PS 20:1_22:6

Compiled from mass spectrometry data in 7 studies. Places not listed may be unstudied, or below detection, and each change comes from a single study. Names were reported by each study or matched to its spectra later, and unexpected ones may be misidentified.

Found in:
  basal ganglia (Mus musculus) [2 studies]
  cerebellum (Mus musculus) [2 studies]
  cerebral cortex (Mus musculus) [2 studies]
  hippocampus (Mus musculus) [2 studies]
  hypothalamus (Mus musculus) [2 studies]
  medulla (Mus musculus) [2 studies]
  midbrain (Mus musculus) [2 studies]
  olfactory bulb (Mus musculus) [2 studies]
  pons (Mus musculus) [2 studies]
  thalamus (Mus musculus) [2 studies]
  dorsolateral prefrontal cortex (Homo sapiens) [1 study]
  retina (Mus musculus) [1 study]
  liver (Mus musculus) [1 study]
  cerebrum (Mus musculus) [1 study]
  spinal cord (Mus musculus) [1 study]
  brain (Mus musculus) [1 study]

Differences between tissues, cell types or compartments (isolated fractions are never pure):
  cerebellum vs cerebral cortex, both 16 weeks old [Mus musculus]: 3.9-fold higher (n=16)
  cerebellum vs cerebral cortex [brain regions of 92-week-old wild-type C57BL/6N mice]: 1.9-fold higher (n=16)